**gltX – Glutamate--tRNA ligase in Yersinia pestis**

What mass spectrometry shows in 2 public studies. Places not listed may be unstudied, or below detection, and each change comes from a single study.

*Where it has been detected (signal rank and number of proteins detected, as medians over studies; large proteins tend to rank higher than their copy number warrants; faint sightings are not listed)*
flea proventriculus (Yersinia pestis with Xenopsylla cheopis) — rank 320 of 1300 (1 study)
cultured cells — rank 470 of 1600 (1 study)

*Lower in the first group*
hdfR deletion vs wild type, grown at 37 °C — Yersinia pestis KIM10+ grown in LB broth at 37 °C to mid-exponential phase — 1.8x (n=5)